**PF3D7_0422400, 40S ribosomal protein S19 in Plasmodium falciparum [Q8IFP2]**

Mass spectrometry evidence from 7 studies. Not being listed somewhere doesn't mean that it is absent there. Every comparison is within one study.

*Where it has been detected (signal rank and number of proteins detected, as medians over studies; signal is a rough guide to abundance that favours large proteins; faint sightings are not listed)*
  gametocytes: no. 27 of 4300 (1 study)
  asexual blood stage (Plasmodium falciparum with Homo sapiens): no. 53 of 5900 (1 study)
  cultured cells: no. 53 of 3500 (3 studies, 20 to 220)
  cultured cells (Plasmodium falciparum with Homo sapiens): no. 86 of 2500 (1 study)
  stage V gametocytes: no. 170 of 2300 (1 study)

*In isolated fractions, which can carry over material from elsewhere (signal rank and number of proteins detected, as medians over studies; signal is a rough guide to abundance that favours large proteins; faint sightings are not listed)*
  gametocytes, 45-60% sucrose fraction: no. 230 of 1700 (1 study)
  gametocytes, 35-45% sucrose fraction: no. 260 of 1700 (1 study)
  gametocytes, 25-35% sucrose fraction: no. 300 of 1600 (1 study)